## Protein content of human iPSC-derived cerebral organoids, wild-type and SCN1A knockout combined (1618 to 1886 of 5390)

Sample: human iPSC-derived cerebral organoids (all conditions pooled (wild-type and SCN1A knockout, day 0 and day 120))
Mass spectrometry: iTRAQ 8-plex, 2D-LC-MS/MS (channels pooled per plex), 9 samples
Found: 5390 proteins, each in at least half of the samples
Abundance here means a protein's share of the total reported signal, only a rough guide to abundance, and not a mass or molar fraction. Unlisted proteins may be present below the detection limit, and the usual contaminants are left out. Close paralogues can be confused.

1618. YBX3 (Y-box-binding protein 3) | 60 ppm
1619. SART1 (U4/U6.U5 tri-snRNP-associated protein 1) | 60 ppm
1620. SEC23IP (SEC23-interacting protein) | 60 ppm
1621. RAB5A (Ras-related protein Rab-5A) | 60 ppm
1622. ALPL (Alkaline phosphatase, tissue-nonspecific isozyme) | 60 ppm
1623. NUP153 (Nuclear pore complex protein Nup153) | 60 ppm
1624. NUP50 (Nuclear pore complex protein Nup50) | 60 ppm
1625. FKBP1A (Peptidyl-prolyl cis-trans isomerase FKBP1A) | 60 ppm
1626. PITPNB (Phosphatidylinositol transfer protein beta isoform) | 60 ppm
1627. UROD (Uroporphyrinogen decarboxylase) | 60 ppm
1628. YTHDF2 (YTH domain-containing family protein 2) | 60 ppm
1629. CZIB (CXXC motif containing zinc binding protein) | 59 ppm
1630. AIF1L (Allograft inflammatory factor 1-like) | 59 ppm
1631. VCAN (Versican core protein) | 59 ppm
1632. PAPSS1 (Bifunctional 3'-phosphoadenosine 5'-phosphosulfate synthase 1) | 59 ppm
1633. DNAJC8 (DnaJ homolog subfamily C member 8) | 59 ppm
1634. MRPL19 (Large ribosomal subunit protein bL19m) | 59 ppm
1635. KPNA3 (Importin subunit alpha-4) | 59 ppm
1636. TBRG4 (FAST kinase domain-containing protein 4) | 59 ppm
1637. BRK1 (Protein BRICK1) | 59 ppm
1638. NBEA (Neurobeachin) | 59 ppm
1639. FAHD1 (Oxaloacetate tautomerase FAHD1, mitochondrial) | 59 ppm
1640. RFC4 (Replication factor C subunit 4) | 59 ppm
1641. SH3GLB1 (Endophilin-B1) | 59 ppm
1642. CRK (Adapter molecule crk) | 59 ppm
1643. SF3A2 (Splicing factor 3A subunit 2) | 59 ppm
1644. CETN2 (Centrin-2) | 59 ppm
1645. EDIL3 (EGF-like repeat and discoidin I-like domain-containing protein 3) | 59 ppm
1646. RNPEP (Aminopeptidase B) | 59 ppm
1647. PIP4K2B (Phosphatidylinositol 5-phosphate 4-kinase type-2 beta) | 59 ppm
1648. ANXA4 (Annexin A4) | 59 ppm
1649. NDUFB10 (NADH dehydrogenase [ubiquinone] 1 beta subcomplex subunit 10) | 59 ppm
1650. RIDA (2-iminobutanoate/2-iminopropanoate deaminase) | 59 ppm
1651. NDUFV2 (NADH dehydrogenase [ubiquinone] flavoprotein 2, mitochondrial) | 58 ppm
1652. TMEM14C (Transmembrane protein 14C) | 58 ppm
1653. CASP3 (Caspase-3) | 58 ppm
1654. JPT2 (Jupiter microtubule associated homolog 2) | 58 ppm
1655. GLS (Glutaminase kidney isoform, mitochondrial) | 58 ppm
1656. MTCL3 (Microtubule cross-linking factor 3) | 58 ppm
1657. PHF6 (PHD finger protein 6) | 58 ppm
1658. SEC22B (Vesicle-trafficking protein SEC22b) | 58 ppm
1659. CLINT1 (Clathrin interactor 1) | 58 ppm
1660. CTNNBL1 (Beta-catenin-like protein 1) | 58 ppm
1661. PMVK (Phosphomevalonate kinase) | 58 ppm
1662. TWF2 (Twinfilin-2) | 57 ppm
1663. MPDZ (Multiple PDZ domain protein) | 57 ppm
1664. EMD (Emerin) | 57 ppm
1665. NDUFAF2 (NADH dehydrogenase [ubiquinone] 1 alpha subcomplex assembly factor 2) | 57 ppm
1666. ACAA1 (3-ketoacyl-CoA thiolase, peroxisomal) | 57 ppm
1667. MLEC (Malectin) | 57 ppm
1668. TFG (Protein TFG) | 57 ppm
1669. SALL4 (Sal-like protein 4) | 57 ppm
1670. NDRG1 (Protein NDRG1) | 57 ppm
1671. ARHGEF7 (Rho guanine nucleotide exchange factor 7) | 57 ppm
1672. LRPAP1 (Alpha-2-macroglobulin receptor-associated protein) | 57 ppm
1673. PPP3CB (Serine/threonine-protein phosphatase 2B catalytic subunit beta isoform) | 57 ppm
1674. NUP214 (Nuclear pore complex protein Nup214) | 57 ppm
1675. OXSR1 (Serine/threonine-protein kinase OSR1) | 57 ppm
1676. RAB3GAP1 (Rab3 GTPase-activating protein catalytic subunit) | 56 ppm
1677. TIPRL (TIP41-like protein) | 56 ppm
1678. ARF5 (ADP-ribosylation factor 5) | 56 ppm
1679. NUDT1 (Oxidized purine nucleoside triphosphate hydrolase) | 56 ppm
1680. RAB3D (Ras-related protein Rab-3D) | 56 ppm
1681. THOP1 (Thimet oligopeptidase) | 56 ppm
1682. SUMO1/SUMO1P1 (Small ubiquitin-related modifier 1) | 56 ppm
1683. ZC3H15 (Zinc finger CCCH domain-containing protein 15) | 56 ppm
1684. SMCHD1 (Structural maintenance of chromosomes flexible hinge domain-containing protein 1) | 56 ppm
1685. GDAP1 (Ganglioside-induced differentiation-associated protein 1) | 56 ppm
1686. MRPL39 (Large ribosomal subunit protein mL39) | 56 ppm
1687. PPP1R12A (Protein phosphatase 1 regulatory subunit 12A) | 56 ppm
1688. RAB5B (Ras-related protein Rab-5B) | 56 ppm
1689. EIF3J (Eukaryotic translation initiation factor 3 subunit J) | 56 ppm
1690. STAU1 (Double-stranded RNA-binding protein Staufen homolog 1) | 55 ppm
1691. GNAI1 (Guanine nucleotide-binding protein G(i) subunit alpha-1) | 55 ppm
1692. NDUFA8 (NADH dehydrogenase [ubiquinone] 1 alpha subcomplex subunit 8) | 55 ppm
1693. CARHSP1 (Calcium-regulated heat-stable protein 1) | 55 ppm
1694. CCDC6 (Coiled-coil domain-containing protein 6) | 55 ppm
1695. ACYP1 (Acylphosphatase-1) | 55 ppm
1696. TRMT112 (Multifunctional methyltransferase subunit TRM112-like protein) | 55 ppm
1697. TGFBRAP1 (Transforming growth factor-beta receptor-associated protein 1) | 55 ppm
1698. FAM3C (Protein FAM3C) | 55 ppm
1699. ENSA (Alpha-endosulfine) | 55 ppm
1700. MSI2 (RNA-binding protein Musashi homolog 2) | 55 ppm
1701. PYGL (Glycogen phosphorylase, liver form) | 55 ppm
1702. HMOX2 (Heme oxygenase 2) | 55 ppm
1703. MMUT (Methylmalonyl-CoA mutase, mitochondrial) | 55 ppm
1704. COX7C (Cytochrome c oxidase subunit 7C, mitochondrial) | 54 ppm
1705. PLCB3 (1-phosphatidylinositol 4,5-bisphosphate phosphodiesterase beta-3) | 54 ppm
1706. NCLN (BOS complex subunit NCLN) | 54 ppm
1707. GTPBP1 (GTP-binding protein 1) | 54 ppm
1708. ZMPSTE24 (CAAX prenyl protease 1 homolog) | 54 ppm
1709. PES1 (Pescadillo homolog) | 54 ppm
1710. MRPS9 (Small ribosomal subunit protein uS9m) | 54 ppm
1711. ITPA (Inosine triphosphate pyrophosphatase) | 54 ppm
1712. LAMC1 (Laminin subunit gamma-1) | 54 ppm
1713. ISOC2 (Isochorismatase domain-containing protein 2) | 54 ppm
1714. FTSJ3 (pre-rRNA 2'-O-ribose RNA methyltransferase FTSJ3) | 54 ppm
1715. GTPBP4 (GTP-binding protein 4) | 54 ppm
1716. CPSF3 (Cleavage and polyadenylation specificity factor subunit 3) | 53 ppm
1717. OGT (UDP-N-acetylglucosamine--peptide N-acetylglucosaminyltransferase 110 kDa subunit) | 53 ppm
1718. SUGP2 (SURP and G-patch domain-containing protein 2) | 53 ppm
1719. GPS1 (COP9 signalosome complex subunit 1) | 53 ppm
1720. TTYH3 (Protein tweety homolog 3) | 53 ppm
1721. TM9SF3 (Transmembrane 9 superfamily member 3) | 53 ppm
1722. PRPF6 (Pre-mRNA-processing factor 6) | 53 ppm
1723. SYNE1 (Nesprin-1) | 53 ppm
1724. BZW2 (eIF5-mimic protein 1) | 53 ppm
1725. SPCS2 (Signal peptidase complex subunit 2) | 53 ppm
1726. NIF3L1 (NIF3-like protein 1) | 53 ppm
1727. CISD2 (CDGSH iron-sulfur domain-containing protein 2) | 53 ppm
1728. PTPN1 (Tyrosine-protein phosphatase non-receptor type 1) | 53 ppm
1729. ITGA6 (Integrin alpha-6) | 53 ppm
1730. FIS1 (Mitochondrial fission 1 protein) | 53 ppm
1731. UMPS (Uridine 5'-monophosphate synthase) | 53 ppm
1732. VAC14 (Protein VAC14 homolog) | 52 ppm
1733. DDX23 (Probable ATP-dependent RNA helicase DDX23) | 52 ppm
1734. SMARCD1 (SWI/SNF-related matrix-associated actin-dependent regulator of chromatin subfamily D member 1) | 52 ppm
1735. TMSB15B/TMSB15A (Thymosin beta-15B) | 52 ppm
1736. HSPA4L (Heat shock 70 kDa protein 4L) | 52 ppm
1737. CMBL (Carboxymethylenebutenolidase homolog) | 52 ppm
1738. CPSF7 (Cleavage and polyadenylation specificity factor subunit 7) | 52 ppm
1739. RAB3B (Ras-related protein Rab-3B) | 52 ppm
1740. MSMO1 (Methylsterol monooxygenase 1) | 52 ppm
1741. MRPL4 (Large ribosomal subunit protein uL4m) | 52 ppm
1742. STX12 (Syntaxin-12) | 52 ppm
1743. CADPS (Calcium-dependent secretion activator 1) | 52 ppm
1744. SPARC (SPARC) | 52 ppm
1745. OPCML (Opioid-binding protein/cell adhesion molecule) | 52 ppm
1746. HDHD5 (Haloacid dehalogenase-like hydrolase domain-containing 5) | 52 ppm
1747. CDK5 (Cyclin-dependent kinase 5) | 52 ppm
1748. EPN1 (Epsin-1) | 52 ppm
1749. STAG2 (Cohesin subunit SA-2) | 52 ppm
1750. RPS6KA1 (Ribosomal protein S6 kinase alpha-1) | 52 ppm
1751. FAM162A (Protein FAM162A) | 51 ppm
1752. CPSF2 (Cleavage and polyadenylation specificity factor subunit 2) | 51 ppm
1753. NDRG2 (Protein NDRG2) | 51 ppm
1754. FLII (Protein flightless-1 homolog) | 51 ppm
1755. MSI1 (RNA-binding protein Musashi homolog 1) | 51 ppm
1756. TBL3 (Transducin beta-like protein 3) | 51 ppm
1757. IQGAP2 (Ras GTPase-activating-like protein IQGAP2) | 51 ppm
1758. RFC2 (Replication factor C subunit 2) | 51 ppm
1759. NCAPD2 (Condensin complex subunit 1) | 51 ppm
1760. CYP51A1 (Lanosterol 14-alpha demethylase) | 51 ppm
1761. TMEM43 (Transmembrane protein 43) | 51 ppm
1762. CIAPIN1 (Anamorsin) | 51 ppm
1763. NOVA2 (RNA-binding protein Nova-2) | 51 ppm
1764. RRM2 (Ribonucleoside-diphosphate reductase subunit M2) | 51 ppm
1765. WDR43 (WD repeat-containing protein 43) | 51 ppm
1766. MYO1B (Unconventional myosin-Ib) | 51 ppm
1767. TECR (Very-long-chain enoyl-CoA reductase) | 50 ppm
1768. CPE (Carboxypeptidase E) | 50 ppm
1769. SACM1L (Phosphatidylinositol-3-phosphatase SAC1) | 50 ppm
1770. SH3GL2 (Endophilin-A1) | 50 ppm
1771. RAP1A (Ras-related protein Rap-1A) | 50 ppm
1772. LAMTOR3 (Ragulator complex protein LAMTOR3) | 50 ppm
1773. PRRC1 (Protein PRRC1) | 50 ppm
1774. SEC11A (Signal peptidase complex catalytic subunit SEC11A) | 50 ppm
1775. BDH2 (Dehydrogenase/reductase SDR family member 6) | 50 ppm
1776. ARMC6 (Armadillo repeat-containing protein 6) | 50 ppm
1777. POFUT1 (GDP-fucose protein O-fucosyltransferase 1) | 50 ppm
1778. PITRM1 (Presequence protease, mitochondrial) | 50 ppm
1779. CPVL (Probable serine carboxypeptidase CPVL) | 50 ppm
1780. LIG3 (DNA ligase 3) | 50 ppm
1781. WDR36 (WD repeat-containing protein 36) | 50 ppm
1782. GAR1 (H/ACA ribonucleoprotein complex subunit 1) | 50 ppm
1783. CELF1 (CUGBP Elav-like family member 1) | 50 ppm
1784. TMEM35A (Novel acetylcholine receptor chaperone) | 50 ppm
1785. ARPC5L (Actin-related protein 2/3 complex subunit 5-like protein) | 50 ppm
1786. ISOC1 (Isochorismatase domain-containing protein 1) | 50 ppm
1787. TEX10 (Testis-expressed protein 10) | 50 ppm
1788. STRBP (Spermatid perinuclear RNA-binding protein) | 50 ppm
1789. UBQLN2 (Ubiquilin-2) | 50 ppm
1790. SNRPB2 (U2 small nuclear ribonucleoprotein B'') | 50 ppm
1791. LYPLA1 (Acyl-protein thioesterase 1) | 50 ppm
1792. FTO (Alpha-ketoglutarate-dependent dioxygenase FTO) | 50 ppm
1793. DCTN3 (Dynactin subunit 3) | 49 ppm
1794. DCTN4 (Dynactin subunit 4) | 49 ppm
1795. DSG2 (Desmoglein-2) | 49 ppm
1796. EEA1 (Early endosome antigen 1) | 49 ppm
1797. GLUL (Glutamine synthetase) | 49 ppm
1798. SQLE (Squalene monooxygenase) | 49 ppm
1799. RSU1 (Ras suppressor protein 1) | 49 ppm
1800. ARPC1A (Actin-related protein 2/3 complex subunit 1A) | 49 ppm
1801. NUP85 (Nuclear pore complex protein Nup85) | 49 ppm
1802. RRAGC (Ras-related GTP-binding protein C) | 49 ppm
1803. NAT10 (RNA cytidine acetyltransferase) | 49 ppm
1804. ABCD3 (ATP-binding cassette sub-family D member 3) | 49 ppm
1805. LSM14B (Protein LSM14 homolog B) | 49 ppm
1806. MRTO4 (mRNA turnover protein 4 homolog) | 48 ppm
1807. WDR82 (WD repeat-containing protein 82) | 48 ppm
1808. NRBP1 (Nuclear receptor-binding protein) | 48 ppm
1809. LAMTOR5 (Ragulator complex protein LAMTOR5) | 48 ppm
1810. EXOSC10 (Exosome complex component 10) | 48 ppm
1811. HELLS (Lymphoid-specific helicase) | 48 ppm
1812. PHYHIPL (Phytanoyl-CoA hydroxylase-interacting protein-like) | 48 ppm
1813. CDH1 (Cadherin-1) | 48 ppm
1814. ARF6 (ADP-ribosylation factor 6) | 48 ppm
1815. SLC25A22 (Mitochondrial glutamate carrier 1) | 48 ppm
1816. PITHD1 (PITH domain-containing protein 1) | 48 ppm
1817. DNAJC7 (DnaJ homolog subfamily C member 7) | 48 ppm
1818. DAG1 (Dystroglycan 1) | 48 ppm
1819. DOCK7 (Dedicator of cytokinesis protein 7) | 48 ppm
1820. NT5DC2 (5'-nucleotidase domain-containing protein 2) | 47 ppm
1821. HAT1 (Histone acetyltransferase type B catalytic subunit) | 47 ppm
1822. BOP1 (Ribosome biogenesis protein BOP1) | 47 ppm
1823. AHNAK (Neuroblast differentiation-associated protein AHNAK) | 47 ppm
1824. LCMT1 (Leucine carboxyl methyltransferase 1) | 47 ppm
1825. MCCC2 (Methylcrotonoyl-CoA carboxylase beta chain, mitochondrial) | 47 ppm
1826. BRIX1 (Ribosome biogenesis protein BRX1 homolog) | 47 ppm
1827. ENY2 (Transcription and mRNA export factor ENY2) | 47 ppm
1828. ZNF326 (DBIRD complex subunit ZNF326) | 47 ppm
1829. CORO2B (Coronin-2B) | 47 ppm
1830. COPZ1 (Coatomer subunit zeta-1) | 47 ppm
1831. GABARAPL2 (Gamma-aminobutyric acid receptor-associated protein-like 2) | 47 ppm
1832. CD2AP (CD2-associated protein) | 47 ppm
1833. TXLNG (Gamma-taxilin) | 47 ppm
1834. ALDH1A1 (Aldehyde dehydrogenase 1A1) | 47 ppm
1835. NPLOC4 (Nuclear protein localization protein 4 homolog) | 47 ppm
1836. TAF15 (TATA-binding protein-associated factor 2N) | 47 ppm
1837. EXOC7 (Exocyst complex component 7) | 47 ppm
1838. CD47 (Leukocyte surface antigen CD47) | 47 ppm
1839. CUL4B (Cullin-4B) | 47 ppm
1840. DENR (Density-regulated protein) | 47 ppm
1841. ILVBL (2-hydroxyacyl-CoA lyase 2) | 46 ppm
1842. PWP2 (Periodic tryptophan protein 2 homolog) | 46 ppm
1843. TSFM (Elongation factor Ts, mitochondrial) | 46 ppm
1844. ATP5F1D (ATP synthase F(1) complex subunit delta, mitochondrial) | 46 ppm
1845. GPHN (Gephyrin) | 46 ppm
1846. FNBP1L (Formin-binding protein 1-like) | 46 ppm
1847. TSR1 (Pre-rRNA-processing protein TSR1 homolog) | 46 ppm
1848. ALDH4A1 (Delta-1-pyrroline-5-carboxylate dehydrogenase, mitochondrial) | 46 ppm
1849. STX7 (Syntaxin-7) | 46 ppm
1850. SUPT6H (Transcription elongation factor SPT6) | 46 ppm
1851. MIX23 (Protein MIX23) | 46 ppm
1852. TSG101 (Tumor susceptibility gene 101 protein) | 46 ppm
1853. MAOA (Amine oxidase [flavin-containing] A) | 46 ppm
1854. SCRIB (Protein scribble homolog) | 46 ppm
1855. NDUFA13 (NADH dehydrogenase [ubiquinone] 1 alpha subcomplex subunit 13) | 46 ppm
1856. SMARCB1 (SWI/SNF-related matrix-associated actin-dependent regulator of chromatin subfamily B member 1) | 45 ppm
1857. RAB35 (Ras-related protein Rab-35) | 45 ppm
1858. ATAD1 (Outer mitochondrial transmembrane helix translocase) | 45 ppm
1859. CLCN5 (H(+)/Cl(-) exchange transporter 5) | 45 ppm
1860. PUM1 (Pumilio homolog 1) | 45 ppm
1861. PTPN23 (Tyrosine-protein phosphatase non-receptor type 23) | 45 ppm
1862. CDC42BPB (Serine/threonine-protein kinase MRCK beta) | 45 ppm
1863. NRAS (GTPase NRas) | 45 ppm
1864. DHTKD1 (2-oxoadipate dehydrogenase complex component E1) | 45 ppm
1865. HNRNPLL (Heterogeneous nuclear ribonucleoprotein L-like) | 45 ppm
1866. DNAJB6 (DnaJ homolog subfamily B member 6) | 45 ppm
1867. TLN2 (Talin-2) | 45 ppm
1868. VPS28 (Vacuolar protein sorting-associated protein 28 homolog) | 45 ppm
1869. OSBP (Oxysterol-binding protein 1) | 45 ppm
1870. CNPY2 (Protein canopy homolog 2) | 45 ppm
1871. CLDN6 (Claudin-6) | 45 ppm
1872. VPS26B (Vacuolar protein sorting-associated protein 26B) | 45 ppm
1873. SRGAP2 (SLIT-ROBO Rho GTPase-activating protein 2) | 45 ppm
1874. GALNT2 (Polypeptide N-acetylgalactosaminyltransferase 2) | 45 ppm
1875. LANCL2 (LanC-like protein 2) | 45 ppm
1876. CPSF1 (Cleavage and polyadenylation specificity factor subunit 1) | 45 ppm
1877. PGM2 (Phosphopentomutase) | 45 ppm
1878. MAP2K1 (Dual specificity mitogen-activated protein kinase kinase 1) | 45 ppm
1879. CSTF3 (Cleavage stimulation factor subunit 3) | 44 ppm
1880. ERC1 (ELKS/Rab6-interacting/CAST family member 1) | 44 ppm
1881. RECQL (ATP-dependent DNA helicase Q1) | 44 ppm
1882. AAAS (Aladin) | 44 ppm
1883. RAD50 (DNA repair protein RAD50) | 44 ppm
1884. HDAC6 (Protein deacetylase HDAC6) | 44 ppm
1885. KIF21B (Kinesin-like protein KIF21B) | 44 ppm
1886. CADM1 (Cell adhesion molecule 1) | 44 ppm